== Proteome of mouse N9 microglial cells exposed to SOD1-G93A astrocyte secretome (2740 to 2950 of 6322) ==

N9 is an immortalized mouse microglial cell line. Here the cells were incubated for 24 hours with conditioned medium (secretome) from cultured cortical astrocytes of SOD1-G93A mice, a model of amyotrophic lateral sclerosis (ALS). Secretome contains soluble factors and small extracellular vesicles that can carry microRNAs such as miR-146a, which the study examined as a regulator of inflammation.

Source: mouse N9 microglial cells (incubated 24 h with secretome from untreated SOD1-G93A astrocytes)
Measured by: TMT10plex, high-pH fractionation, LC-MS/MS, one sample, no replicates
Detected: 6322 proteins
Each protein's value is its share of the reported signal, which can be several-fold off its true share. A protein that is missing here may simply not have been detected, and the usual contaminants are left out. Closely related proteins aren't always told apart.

Wdr37: 94 ppm; Ppme1: 94 ppm; Hook3: 94 ppm; Tlr13: 94 ppm; Tbcel: 94 ppm; FIS1: 94 ppm; PIK3C3: 94 ppm; Mios: 94 ppm; ANTXR2: 93 ppm; Ripor1: 93 ppm; Ctsc: 93 ppm; Ddx20: 93 ppm; APPL2: 93 ppm; NHLRC2: 93 ppm; Ubxn6: 93 ppm; ZC3H7A: 93 ppm; Ptk2: 93 ppm; Acsf3: 93 ppm; FAM91A1: 93 ppm; Mrpl53: 93 ppm; Chmp7: 93 ppm; Gyg1: 93 ppm; H3f3a: 93 ppm; PVR: 93 ppm; CHID1: 93 ppm; TRAPPC4: 93 ppm.
Cfap418: 93 ppm; Fbln1: 93 ppm; Naa35: 93 ppm; NBEAL2: 93 ppm; Snx17: 93 ppm; Csnk2b: 93 ppm; Slc20a1: 92 ppm; INPP5F: 92 ppm; Farp1: 92 ppm; Nars2: 92 ppm; PAFAH2: 92 ppm; Agpat4: 92 ppm; Crk: 92 ppm; LYPLAL1: 92 ppm; Guf1: 92 ppm; Cemip2: 92 ppm; Ric8a: 92 ppm; Rbm45: 92 ppm; Taok3: 92 ppm; LCMT1: 92 ppm; SAR1A: 92 ppm; Shcbp1: 92 ppm; Rad1: 92 ppm; HDAC2: 92 ppm; NOB1: 92 ppm; Pam16: 92 ppm.
PAFAH1B3: 92 ppm; Espl1: 92 ppm; GEMIN4: 92 ppm; TMEM55B: 92 ppm; Cdc34: 91 ppm; EMC7: 91 ppm; Acp6: 91 ppm; MOB4: 91 ppm; Twf1: 91 ppm; Dok3: 91 ppm; SLC1A5: 91 ppm; BPTF: 91 ppm; Bicd2: 91 ppm; ZEB2: 91 ppm; Mindy3: 91 ppm; Soat1: 91 ppm; Degs1: 91 ppm; Sh3kbp1: 91 ppm; Galnt1: 91 ppm; GAS7: 91 ppm; Trpv2: 91 ppm; Golt1b: 91 ppm; KIF3A: 91 ppm; DECR1: 91 ppm; Parl: 91 ppm; Cltb: 91 ppm.
Mtmr6: 91 ppm; Cpox: 90 ppm; Qki: 90 ppm; Ndufs6: 90 ppm; Cttnbp2nl: 90 ppm; H1-4: 90 ppm; Zcchc9: 90 ppm; UQCRB: 90 ppm; Cog5: 90 ppm; Uqcrfs1: 90 ppm; Ubr1: 90 ppm; Get3: 90 ppm; Nt5c3b: 90 ppm; Stx5: 90 ppm; Tulp3: 90 ppm; PHKA1: 90 ppm; LARP4: 90 ppm; Gins2: 90 ppm; GRSF1: 90 ppm; Fkbp11: 90 ppm; Noc3l: 90 ppm; Srp14: 89 ppm; Hnrnph1: 89 ppm; CPNE2: 89 ppm; Card9: 89 ppm; MPP5: 89 ppm.
Ppil3: 89 ppm; PKN2: 89 ppm; Trip10: 89 ppm; Prkdc: 89 ppm; Riox2: 89 ppm; ATAD2: 89 ppm; Cd151: 89 ppm; Echdc1: 89 ppm; Tbc1d23: 89 ppm; Gnai2: 89 ppm; Rtf1: 89 ppm; Bphl: 89 ppm; Pml: 89 ppm; TIMM17B: 89 ppm; Cyb5a: 88 ppm; PPFIA1: 88 ppm; Sumf2: 88 ppm; Wdr19: 88 ppm; P2RX4: 88 ppm; Vps26c: 88 ppm; Hspa13: 88 ppm; Riok3: 88 ppm; Suz12: 88 ppm; ELOVL5: 88 ppm; Fblim1: 88 ppm; Hexa: 88 ppm.
POGZ: 88 ppm; Fem1b: 88 ppm; Mki67: 88 ppm; Mrpl58: 88 ppm; Nucb1: 88 ppm; Cdc42ep4: 88 ppm; Trappc10: 88 ppm; ANKHD1: 88 ppm; Tubg1: 88 ppm; Abraxas2: 88 ppm; Atr: 87 ppm; Tmem131: 87 ppm; Tk1: 87 ppm; FANCD2: 87 ppm; Peak1: 87 ppm; ALDH3B1: 87 ppm; Cgas: 87 ppm; Phpt1: 87 ppm; Cbr3: 87 ppm; Ap1b1: 87 ppm; Nbn: 87 ppm; SEPT10: 87 ppm; Gale: 87 ppm; Alox5ap: 86 ppm; Hsdl2: 86 ppm; METAP1: 86 ppm.
Gstz1: 86 ppm; Ptgs1: 86 ppm; Xpo6: 86 ppm; GOPC: 86 ppm; ZADH2: 86 ppm; Gtf2f1: 86 ppm; Fah: 86 ppm; Snrpb2: 86 ppm; Vta1: 86 ppm; Gtpbp1: 86 ppm; Emc3: 86 ppm; LANCL2: 86 ppm; Capza2: 86 ppm; Morf4l2: 86 ppm; Lamtor2: 86 ppm; EXOSC2: 86 ppm; Pid1: 86 ppm; Lonp2: 86 ppm; Yipf3: 86 ppm; TMX2: 86 ppm; Mrpl41: 85 ppm; Ppm1b: 85 ppm; ORC5: 85 ppm; Gnai3: 85 ppm; Rif1: 85 ppm; Ttk: 85 ppm.
Osbpl1a: 85 ppm; Mrpl57: 85 ppm; Hsdl1: 85 ppm; Cox15: 85 ppm; IKBIP: 85 ppm; Ints14: 85 ppm; Chkb: 85 ppm; L2hgdh: 85 ppm; RUFY2: 85 ppm; HSD17B10: 85 ppm; Mrpl18: 85 ppm; Cdyl: 85 ppm; Ppp4c: 85 ppm; Septin4: 85 ppm; IntS13: 85 ppm; Hmmr: 84 ppm; Hsd17b7: 84 ppm; Oxsr1: 84 ppm; EHMT2: 84 ppm; Stam2: 84 ppm; Mre11: 84 ppm; Aasdhppt: 84 ppm; Gcsh: 84 ppm; Timmdc1: 84 ppm; RALGAPB: 84 ppm; Apobec1: 84 ppm.
REXO4: 84 ppm; Sik3: 84 ppm; Itgb5: 84 ppm.